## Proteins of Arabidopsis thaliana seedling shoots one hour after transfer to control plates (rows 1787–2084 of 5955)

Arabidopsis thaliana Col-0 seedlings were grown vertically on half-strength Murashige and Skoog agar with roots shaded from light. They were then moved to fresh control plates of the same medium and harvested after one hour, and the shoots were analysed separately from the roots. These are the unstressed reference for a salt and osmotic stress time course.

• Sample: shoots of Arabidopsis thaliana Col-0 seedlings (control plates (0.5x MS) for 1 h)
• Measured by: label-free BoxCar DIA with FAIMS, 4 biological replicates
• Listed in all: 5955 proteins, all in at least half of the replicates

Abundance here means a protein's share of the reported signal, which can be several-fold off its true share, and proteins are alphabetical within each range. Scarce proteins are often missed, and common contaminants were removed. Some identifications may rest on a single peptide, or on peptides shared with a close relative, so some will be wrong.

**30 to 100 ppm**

| id | accession | name |
| --- | --- | --- |
| AAE15 | Q8W471 | Long-chain-fatty-acid--[acyl-carrier-protein] ligase AEE15, chloroplastic |
| ABCF5 | Q9LV93 | ABC transporter F family member 5 |
| ACA11 | Q9M2L4 | Putative calcium-transporting ATPase 11, plasma membrane-type |
| ACX1 | O65202 | Peroxisomal acyl-coenzyme A oxidase 1 |
| ACX3 | P0CZ23 | Acyl-coenzyme A oxidase 3, peroxisomal |
| ACX4 | Q96329 | Acyl-coenzyme A oxidase 4, peroxisomal |
| AGAL3 | Q8VXZ7 | Alpha-galactosidase 3 |
| ALA1 | P98204 | Phospholipid-transporting ATPase 1 |
| ANN2 | Q9XEE2 | Annexin D2 |
| ARF3 | P40940 | ADP-ribosylation factor 3 |
| ARL8B | Q93Y31 | ADP-ribosylation factor-like protein 8b |
| ASN1 | P49078 | Asparagine synthetase [glutamine-hydrolyzing] 1 |
| At1g01800 | AT1G01800 | NAD(P)-binding Rossmann-fold superfamily protein |
| AT1G02816 | AT1G02816 | pectinesterase (Protein of unknown function%2C DUF538) |
| At1g05150 | O23052 | Uncharacterized TPR repeat-containing protein At1g05150 |
| AT1G09740 | AT1G09740 | Adenine nucleotide alpha hydrolases-like superfamily protein |
| AT1G11930 | AT1G11930 | Putative pyridoxal phosphate-dependent enzyme%2C YBL036C type |
| AT1G14710 | AT1G14710 | hydroxyproline-rich glycoprotein family protein |
| At1g17220 | Q9SHI1 | Translation initiation factor IF-2, chloroplastic |
| AT1G18270 | AT1G18270 | ketose-bisphosphate aldolase class-II family protein |
| AT1G21630 | AT1G21630 | Calcium-binding EF hand family protein |
| AT1G23440 | AT1G23440 | Peptidase C15%2C pyroglutamyl peptidase I-like protein |
| AT1G30470 | AT1G30470 | SIT4 phosphatase-associated family protein |
| At1g33811 | Q8L5Z1 | GDSL esterase/lipase At1g33811 |
| At1g44920 | AT1G44920 | transmembrane protein |
| AT1G49670.1 | AT1G49670.1 | ARP protein (REF) |
| At1g52670 | AT1G52670 | Single hybrid motif superfamily protein |
| At1g61960 | AT1G61960 | Mitochondrial transcription termination factor family protein |
| At1g65220 | AT1G65220 | ARM repeat superfamily protein |
| At1g68410 | Q9M9C6 | Probable protein phosphatase 2C 15 |
| AT1G76140 | AT1G76140 | Prolyl oligopeptidase family protein |
| At1g78820 | Q9ZVA1 | EP1-like glycoprotein 1 |
| At1g80480 | AT1G80480 | plastid transcriptionally active 17 |
| AT1G80500 | AT1G80500 | SNARE-like superfamily protein |
| At2g21620 | AT2G21620 | Adenine nucleotide alpha hydrolases-like superfamily protein |
| AT2G26340 | AT2G26340 | Expressed protein |
| AT2G26740.1 | AT2G26740.1 | soluble epoxide hydrolase |
| At2g29290 | Q9ZW13 | Tropinone reductase homolog At2g29290 |
| At2g30660 | Q6NMB0 | Probable 3-hydroxyisobutyryl-CoA hydrolase 3 |
| AT2G30695 | AT2G30695 | bacterial trigger factor |
| At2g34560 | AT2G34560 | P-loop containing nucleoside triphosphate hydrolases superfamily protein |
| At2g39960 | P58684 | Signal peptidase complex subunit 2 |
| At2g41040 | Q0WPT7 | Uncharacterized methyltransferase At2g41040, chloroplastic |
| AT2G41600 | AT2G41600 | Mitochondrial glycoprotein family protein |
| At2g43630 | AT2G43630 | nucleusenvelope protein |
| At2g44310 | AT2G44310 | Calcium-binding EF-hand family protein |
| At2g44760 | AT2G44760 | dihydroorotate dehydrogenase (DUF3598) |
| At2g45180 | AT2G45180 | Bifunctional inhibitor/lipid-transfer protein/seed storage 2S albumin superfamily protein |
| At2g45300 | P05466 | 3-phosphoshikimate 1-carboxyvinyltransferase, chloroplastic |
| At2g47060 | O80719 | Probable receptor-like protein kinase At2g47060 |
| At2g47380/At3g62400 | O22912 | Probable cytochrome c oxidase subunit 5C-1 |
| At2g47710 | AT2G47710 | Adenine nucleotide alpha hydrolases-like superfamily protein |
| At3g02730 | Q9XFH8 | Thioredoxin F1, chloroplastic |
| At3g02770 | Q9M8R9 | Putative 4-hydroxy-4-methyl-2-oxoglutarate aldolase 1 |
| AT3G07480.1 | AT3G07480.1 | 2Fe-2S ferredoxin-like superfamily protein |
| AT3G07810 | AT3G07810 | RNA-binding (RRM/RBD/RNP motifs) family protein |
| AT3G08780 | AT3G08780 | BRISC complex subunit Abro1-like protein |
| At3g09580 | AT3G09580 | FAD/NAD(P)-binding oxidoreductase family protein |
| At3g12030 | AT3G12030 | transmembrane/coiled-coil protein (Protein of unknown function DUF106%2C transmembrane) |
| At3g13860 | Q93ZM7 | Chaperonin CPN60-like 2, mitochondrial |
| At3g15260 | Q9LDA7 | Probable protein phosphatase 2C 39 |
| At3g16190 | Q93Z51 | Probable inactive nicotinamidase At3g16190 |
| At3g16530 | Q9LK72 | Lectin-like protein At3g16530 |
| At3g17940 | AT3G17940 | Galactose mutarotase-like superfamily protein |
| At3g23600 | AT3G23600 | alpha/beta-Hydrolases superfamily protein |
| AT3G23640.1 | AT3G23640.1 | heteroglycan glucosidase 1 |
| At3g28270 | Q9LHD9 | UPF0496 protein At3g28270 |
| AT3G29400.1 | AT3G29400.1 | exocyst subunit exo70 family protein E1 |
| AT3G45190 | AT3G45190 | SIT4 phosphatase-associated family protein |
| At3g45770 | Q8LCU7 | Enoyl-[acyl-carrier-protein] reductase, mitochondrial |
| At3g53180 | AT3G53180 | nodulin/glutamine synthase-like protein |
| At3g59980 | AT3G59980 | Nucleic acid-binding%2C OB-fold-like protein |
| AT3G61870 | AT3G61870 | plant/protein |
| At4g08310 | AT4G08310 | DNA ligase |
| AT4G10050 | AT4G10050 | esterase/lipase/thioesterase family protein |
| AT4G13350 | AT4G13350 | NSP (nuclear shuttle protein)-interacting GTPase |
| At4g17270 | Q9M0M4 | Putative MO25-like protein At4g17270 |
| AT4G21660 | AT4G21660 | proline-rich spliceosome-associated (PSP) family protein |
| At4g22690 | AT4G22690 | cytochrome P450%2C family 706%2C subfamily A%2C polypeptide 1 |
| At4g33760 | F4JJT9 | Aspartate--tRNA ligase, chloroplastic/mitochondrial |
| AT4G38810.2 | AT4G38810.2 | Calcium-binding EF-hand family protein |
| At4g39970 | Q680K2 | Haloacid dehalogenase-like hydrolase domain-containing protein At4g39970 |
| AT5G01010 | AT5G01010 | retinal-binding protein |
| AT5G04885 | AT5G04885 | Glycosyl hydrolase family protein |
| At5g05010 | Q93Y22 | Coatomer subunit delta |
| AT5G08060.1 | AT5G08060.1 | furry |
| At5g10920 | Q9LEU8 | Argininosuccinate lyase, chloroplastic |
| At5g11770 | Q42577 | NADH dehydrogenase [ubiquinone] iron-sulfur protein 7, mitochondrial |
| AT5G16660.1 | AT5G16660.1 | Low-density receptor-like protein |
| At5g18400 | Q8L7Z3 | Anamorsin homolog |
| AT5G22340.1 | AT5G22340.1 | NF-kappa-B inhibitor-like protein |
| At5g23250 | Q8LAD2 | Succinate--CoA ligase [ADP-forming] subunit alpha-2, mitochondrial |
| At5g23920 | AT5G23920 | transmembrane protein |
| At5g38830 | B3LFA4 | Cysteine--tRNA ligase 2, cytoplasmic |
| AT5G42070.1 | AT5G42070.1 | hypothetical protein |
| AT5G43960.1 | AT5G43960.1 | Nuclear transport factor 2 (NTF2) family protein with RNA binding (RRM-RBD-RNP motifs) domain-containing protein |
| At5g44380 | Q9FKV0 | Berberine bridge enzyme-like 24 |
| At5g44720 | AT5G44720 | Molybdenum cofactor sulfurase family protein |
| At5g46070 | AT5G46070 | Guanylate-binding family protein |
| At5g47030 | Q96252 | ATP synthase subunit delta', mitochondrial |
| At5g51010 | AT5G51010 | Rubredoxin-like superfamily protein |
| At5g52420 | AT5G52420 | transmembrane protein |
| At5g56260 | Q9FH13 | Putative 4-hydroxy-4-methyl-2-oxoglutarate aldolase 3 |
| At5g58090 | Q93Z08 | Glucan endo-1,3-beta-glucosidase 6 |
| At5g58770 | Q56Y11 | Dehydrodolichyl diphosphate synthase 2 |
| At5g64270 | AT5G64270 | splicing factor |
| At5g64380 | AT5G64380 | Inositol monophosphatase family protein |
| At5g66420 | AT5G66420 | TIM-barrel signal transduction protein |
| At5g67630 | AT5G67630 | P-loop containing nucleoside triphosphate hydrolases superfamily protein |
| BCAT5 | Q9FYA6 | Branched-chain-amino-acid aminotransferase 5, chloroplastic |
| BGAL10 | Q9FN08 | Beta-galactosidase 10 |
| BGLU46 | O80690 | Beta-glucosidase 46 |
| BIG5 | F4IXW2 | Brefeldin A-inhibited guanine nucleotide-exchange protein 5 |
| BPA1 | Q9LFD5 | Binding partner of ACD11 1 |
| BRN1 | Q8LFS6 | RNA-binding protein BRN1 |
| BSK6 | Q9M324 | Serine/threonine-protein kinase BSK6 |
| CAD1 | Q9CAI3 | Probable cinnamyl alcohol dehydrogenase 1 |
| CBR1 | Q9ZNT1 | NADH--cytochrome b5 reductase 1 |
| CBSCBSPB3 | Q9LF97 | CBS domain-containing protein CBSCBSPB3 |
| CCH | O82089 | Copper transport protein CCH |
| CDKA-1 | P24100 | Cyclin-dependent kinase A-1 |
| CEQORH | Q9SV68 | Chloroplast envelope quinone oxidoreductase homolog |
| CGR2 | Q9M2Y6 | Probable pectin methylesterase CGR2 |
| CHY1 | Q9LKJ1 | 3-hydroxyisobutyryl-CoA hydrolase 1 |
| clpP1 | P56772 | Chloroplastic ATP-dependent Clp protease proteolytic subunit 1 |
| CML50 | Q9FYE4 | Probable calcium-binding protein CML50 |
| CPFTSY | O80842 | Cell division protein FtsY homolog, chloroplastic |
| CPK3 | Q42479 | Calcium-dependent protein kinase 3 |
| CPN60B3 | C0Z361 | Chaperonin 60 subunit beta 3, chloroplastic |
| CRRSP24 | Q9LRL4 | Putative cysteine-rich repeat secretory protein 24 |
| CSI1 | F4IIM1 | Protein CELLULOSE SYNTHASE INTERACTIVE 1 |
| CSN1 | P45432 | COP9 signalosome complex subunit 1 |
| CYP71B7 | Q96514 | Cytochrome P450 71B7 |
| CYP97C1 | Q6TBX7 | Carotene epsilon-monooxygenase, chloroplastic |
| CYSD1 | Q9S6Z7 | Bifunctional L-3-cyanoalanine synthase/cysteine synthase D1 |
| DDI1 | Q1EBV4 | Protein DNA-DAMAGE INDUCIBLE 1 |
| DEGP8 | Q9LU10 | Protease Do-like 8, chloroplastic |
| DHAR3 | Q8LE52 | Glutathione S-transferase DHAR3, chloroplastic |
| DHDPS2 | Q9FVC8 | 4-hydroxy-tetrahydrodipicolinate synthase 2, chloroplastic |
| DHS1 | P29976 | Phospho-2-dehydro-3-deoxyheptonate aldolase 1, chloroplastic |
| DRP2B | Q9LQ55 | Dynamin-2B |
| ELF5A-3 | Q9C505 | Eukaryotic translation initiation factor 5A-3 |
| EMB1796 | Q9M3A8 | Pentatricopeptide repeat-containing protein At3g49240, mitochondrial |
| EMB2768 | Q9M876 | Tyrosine--tRNA ligase, chloroplastic/mitochondrial |
| ENODL13 | Q8LC95 | Early nodulin-like protein 13 |
| ETFB | Q9LSW8 | Electron transfer flavoprotein subunit beta, mitochondrial |
| FAB2 | O22832 | Stearoyl-[acyl-carrier-protein] 9-desaturase 7, chloroplastic |
| FBA3 | Q9ZU52 | Fructose-bisphosphate aldolase 3, chloroplastic |
| FCLY | P57681 | Farnesylcysteine lyase |
| FDH | Q570B4 | 3-ketoacyl-CoA synthase 10 |
| FFC | P37107 | Signal recognition particle subunit SRP54, chloroplastic |
| FKBP12 | Q8LGG0 | Peptidyl-prolyl cis-trans isomerase FKBP12 |
| FKBP18 | Q9LM71 | Peptidyl-prolyl cis-trans isomerase FKBP18, chloroplastic |
| FKFBP | Q9MB58 | 6-phosphofructo-2-kinase/fructose-2,6-bisphosphatase |
| FPS2 | Q43315 | Farnesyl pyrophosphate synthase 2 |
| FTSHI2 | A8MPR5 | Probable inactive ATP-dependent zinc metalloprotease FTSHI 2, chloroplastic |
| FYPP1 | Q9SX52 | Phytochrome-associated serine/threonine-protein phosphatase 1 |
| GATA | Q9LI77 | Glutamyl-tRNA(Gln) amidotransferase subunit A, chloroplastic/mitochondrial |
| GATB | Q9FV81 | Glutamyl-tRNA(Gln) amidotransferase subunit B, chloroplastic/mitochondrial |
| GC1 | Q9SJU9 | Epimerase family protein SDR39U1 homolog, chloroplastic |
| GGCT2;3 | Q84QC1 | Gamma-glutamylcyclotransferase 2-3 |
| GGH3 | Q9ZV85 | Probable gamma-glutamyl hydrolase 3 |
| GPAT4 | Q9LMM0 | Glycerol-3-phosphate 2-O-acyltransferase 4 |
| GRXC2 | Q9FNE2 | Glutaredoxin-C2 |
| GSL-OH | Q9SKK4 | Probable 2-oxoacid dependent dioxygenase |
| HERK1 | Q9LX66 | Receptor-like protein kinase HERK 1 |
| HISN1B | Q8GSJ1 | ATP phosphoribosyltransferase 2, chloroplastic |
| HMGB4 | Q42344 | High mobility group B protein 4 |
| HMT-2 | Q9M1W4 | Homocysteine S-methyltransferase 2 |
| IDH5 | Q945K7 | Isocitrate dehydrogenase [NAD] catalytic subunit 5, mitochondrial |
| ISPD | P69834 | 2-C-methyl-D-erythritol 4-phosphate cytidylyltransferase, chloroplastic |
| ITPK1 | Q9SBA5 | Inositol-tetrakisphosphate 1-kinase 1 |
| KAT1 | Q8LF48 | 3-ketoacyl-CoA thiolase 1, peroxisomal |
| KEA1 | Q9ZTZ7 | K(+) efflux antiporter 1, chloroplastic |
| KIN14H | F4HZF0 | Kinesin-like protein KIN-14H |
| LACS1 | O22898 | Long chain acyl-CoA synthetase 1 |
| LACS7 | Q8LKS5 | Long chain acyl-CoA synthetase 7, peroxisomal |
| LCAT1 | Q9FZI8 | Lecithin-cholesterol acyltransferase-like 1 |
| LEC | Q9LJR2 | Lectin-like protein LEC |
| LHCA1 | Q01667 | Chlorophyll a-b binding protein 6, chloroplastic |
| LHCA5 | Q9C639 | Photosystem I chlorophyll a/b-binding protein 5, chloroplastic |
| LPA2 | F4KDA6 | Protein LPA2 |
| LTA3 | Q0WQF7 | Dihydrolipoyllysine-residue acetyltransferase component 1 of pyruvate dehydrogenase complex, mitochondrial |
| LTL1 | Q9M8Y5 | GDSL esterase/lipase LTL1 |
| MCCB | Q9LDD8 | Methylcrotonoyl-CoA carboxylase beta chain, mitochondrial |
| MDH2 | P57106 | Malate dehydrogenase 2, cytoplasmic |
| MFP1 | Q9LW85 | MAR-binding filament-like protein 1 |
| MLP28 | Q9SSK9 | MLP-like protein 28 |
| MO2 | O81816 | Monooxygenase 2 |
| MPK5 | Q39025 | Mitogen-activated protein kinase 5 |
| MRF3 | Q8W4Q4 | MA3 DOMAIN-CONTAINING TRANSLATION REGULATORY FACTOR 3 |
| MSD1 | O81235 | Superoxide dismutase [Mn] 1, mitochondrial |
| MSR2 | Q0WPA5 | Protein MANNAN SYNTHESIS-RELATED 2 |
| MTA | O82486 | N(6)-adenosine-methyltransferase MT-A70-like |
| NAD-ME1 | Q9SIU0 | NAD-dependent malic enzyme 1, mitochondrial |
| NAT6 | Q27GI3 | Nucleobase-ascorbate transporter 6 |
| ndhN | Q9LVM2 | NAD(P)H-quinone oxidoreductase subunit N, chloroplastic |
| ndhU | Q84VQ4 | NAD(P)H-quinone oxidoreductase subunit U, chloroplastic |
| NHL3 | Q9FNH6 | NDR1/HIN1-like protein 3 |
| NMT1 | Q9LTR9 | Glycylpeptide N-tetradecanoyltransferase 1 |
| NSF | Q9M0Y8 | Vesicle-fusing ATPase |
| NUDT14 | Q9SZ63 | Nudix hydrolase 14, chloroplastic |
| NUDT19 | Q94A82 | Nudix hydrolase 19, chloroplastic |
| NUDT20 | Q8VXZ0 | Nudix hydrolase 20, chloroplastic |
| NUDT7 | Q9SU14 | Nudix hydrolase 7 |
| OEP161 | Q9ZV24 | Outer envelope pore protein 16-1, chloroplastic |
| OTU2 | Q9LPT6 | OVARIAN TUMOR DOMAIN-containing deubiquitinating enzyme 2 |
| OVA4 | Q8RXE9 | Tryptophan--tRNA ligase, chloroplastic/mitochondrial |
| OVA5 | Q9LJE2 | Lysine--tRNA ligase, chloroplastic/mitochondrial |
| P5CSB | P54888 | Delta-1-pyrroline-5-carboxylate synthase B |
| PABN1 | Q93VI4 | Polyadenylate-binding protein 1 |
| PAP26 | Q949Y3 | Bifunctional purple acid phosphatase 26 |
| PBF1 | P42742 | Proteasome subunit beta type-1 |
| PCMP-H14 | Q9FND7 | Putative pentatricopeptide repeat-containing protein At5g40405 |
| PDF1A | Q9FV53 | Peptide deformylase 1A, chloroplastic/mitochondrial |
| PDIL1-6 | Q66GQ3 | Protein disulfide isomerase-like 1-6 |
| PDS5C | Q8GUP3 | Sister chromatid cohesion protein PDS5 homolog C |
| PER31 | Q9LHA7 | Peroxidase 31 |
| PEX7 | Q9XF57 | Peroxisome biogenesis protein 7 |
| PFP-ALPHA2 | Q9C9K3 | Pyrophosphate--fructose 6-phosphate 1-phosphotransferase subunit alpha 2 |
| PHB6 | Q9SIL6 | Prohibitin-6, mitochondrial |
| PHOS34 | Q8L4N1 | Universal stress protein PHOS34 |
| PIN1 | Q9SL42 | Peptidyl-prolyl cis-trans isomerase Pin1 |
| PIP1.4 | Q39196 | Probable aquaporin PIP1-4 |
| PLDDELTA | Q9C5Y0 | Phospholipase D delta |
| PMAT1 | Q940Z5 | Phenolic glucoside malonyltransferase 1 |
| PMD2 | Q9SHJ6 | Peroxisomal and mitochondrial division factor 2 |
| PPC3 | Q84VW9 | Phosphoenolpyruvate carboxylase 3 |
| PROC1 | P54904 | Pyrroline-5-carboxylate reductase |
| PRP19B | O22785 | Pre-mRNA-processing factor 19 homolog 2 |
| PRP39-1 | Q93ZR3 | Pre-mRNA-processing factor 39-1 |
| PRP8A | Q9SSD2 | Pre-mRNA-processing-splicing factor 8A |
| PSL5 | Q9FN05 | Probable glucan 1,3-alpha-glucosidase |
| PSY1 | P37271 | Phytoene synthase 1, chloroplastic |
| PTAC2 | Q9S7Q2 | Pentatricopeptide repeat-containing protein At1g74850, chloroplastic |
| PTAC7 | Q8VZV9 | Protein PLASTID TRANSCRIPTIONALLY ACTIVE 7 |
| PYR4 | O04904 | Dihydroorotase, mitochondrial |
| QCR7-1 | Q9SUU5 | Cytochrome b-c1 complex subunit 7-1, mitochondrial |
| RABD2C | Q9SEH3 | Ras-related protein RABD2c |
| RAD23D | Q84L30 | Ubiquitin receptor RAD23d |
| RAF1.1 | Q9LKR8 | Rubisco accumulation factor 1.1, chloroplastic |
| RBP47B | Q0WW84 | Polyadenylate-binding protein RBP47B |
| RE | B9DFK5 | Protein RETICULATA, chloroplastic |
| REM19 | Q9XIB5 | B3 domain-containing protein REM19 |
| REP | Q8LLD4 | Rab escort protein 1 |
| RFNR1 | Q9M0V6 | Ferredoxin--NADP reductase, root isozyme 1, chloroplastic |
| RH5 | Q9C551 | DEAD-box ATP-dependent RNA helicase 5 |
| RHON1 | Q94K75 | Rho-N domain-containing protein 1, chloroplastic |
| RP1 | O49562 | Pyruvate, phosphate dikinase regulatory protein 1, chloroplastic |
| RPL24 | P92959 | Large ribosomal subunit protein uL24c |
| RPL34B | Q9FE65 | Large ribosomal subunit protein eL34y |
| RPN8A | O24412 | 26S proteasome non-ATPase regulatory subunit 7 homolog A |
| rpoC2 | P56764 | DNA-directed RNA polymerase subunit beta'' |
| RPS10A | Q9SW09 | Small ribosomal subunit protein eS10z |
| RPS5B | P51427 | Small ribosomal subunit protein uS7y |
| RPT2 | Q682S0 | Root phototropism protein 2 |
| RSZ22A | Q9SJA6 | Serine/arginine-rich splicing factor RSZ22A |
| SAE2 | Q9SJT1 | SUMO-activating enzyme subunit 2 |
| SBT1.8 | Q9ZUF6 | Subtilisin-like protease SBT1.8 |
| SDH6 | Q941A6 | Succinate dehydrogenase subunit 6, mitochondrial |
| SDR | Q9ZW19 | Tropinone reductase homolog At2g29360 |
| SDRA | Q9S9W2 | Short-chain dehydrogenase/reductase SDRA |
| SEC13B | O64740 | Protein transport protein SEC13 homolog B |
| SIP2-1 | Q9M1K3 | Probable aquaporin SIP2-1 |
| SKD1 | Q9ZNT0 | Protein SUPPRESSOR OF K(+) TRANSPORT GROWTH DEFECT 1 |
| SNF4 | Q944A6 | Sucrose nonfermenting 4-like protein |
| SQD2 | Q8S4F6 | Sulfoquinovosyl transferase SQD2 |
| SRK2G | P43292 | Serine/threonine-protein kinase SRK2G |
| SRP-54C | P49967 | Signal recognition particle subunit SRP54 3 |
| SS1 | Q9FNF2 | Starch synthase 1, chloroplastic/amyloplastic |
| SS2 | Q9MAC8 | Starch synthase 2, chloroplastic/amyloplastic |
| SSL8 | Q9M1J7 | Protein STRICTOSIDINE SYNTHASE-LIKE 8 |
| STN8 | Q9LZV4 | Serine/threonine-protein kinase STN8, chloroplastic |
| STR1 | O64530 | Thiosulfate/3-mercaptopyruvate sulfurtransferase 1, mitochondrial |
| SUMO2 | Q9FLP6 | Small ubiquitin-related modifier 2 |
| TFCA | O04350 | Tubulin-folding cofactor A |
| TIM22-2 | Q94EH2 | Chloroplastic import inner membrane translocase subunit TIM22-2 |
| TIP1-1 | P25818 | Aquaporin TIP1-1 |
| TL20.3 | Q8H1Q1 | Thylakoid lumenal protein TL20.3, chloroplastic |
| TOC33 | O23680 | Translocase of chloroplast 33, chloroplastic |
| TOL1 | Q9LFL3 | TOM1-like protein 1 |
| TOM20-2 | P82873 | Mitochondrial import receptor subunit TOM20-2 |
| UBC1/UBC2 | P25865 | Ubiquitin-conjugating enzyme E2 1 |
| UGT71B1 | Q9LSY9 | UDP-glycosyltransferase 71B1 |
| UGT73B1 | Q8VZE9 | UDP-glycosyltransferase 73B1 |
| UGT73C5 | Q9ZQ94 | UDP-glycosyltransferase 73C5 |
| UMK3 | O04905 | UMP-CMP kinase 3 |
| VAMP722 | P47192 | Vesicle-associated membrane protein 722 |
| VAMP727 | Q9M376 | Vesicle-associated membrane protein 727 |
| VCS | Q9LTT8 | Enhancer of mRNA-decapping protein 4 |
| VHA-d2 | Q9LHA4 | V-type proton ATPase subunit d2 |
| VPS15 | Q9M0E5 | Serine/threonine-protein kinase VPS15 |
| VPS32.1 | O82197 | Vacuolar protein sorting-associated protein 32 homolog 1 |
| VSR1 | P93026 | Vacuolar-sorting receptor 1 |
| WCRKC1 | Q9FG36 | Thioredoxin-like 3-1, chloroplastic |
| XK1 | Q8L794 | D-ribulose kinase |
| XPO1 | Q9SMV6 | Protein EXPORTIN 1A |
| XTH32 | Q9SJL9 | Probable xyloglucan endotransglucosylase/hydrolase protein 32 |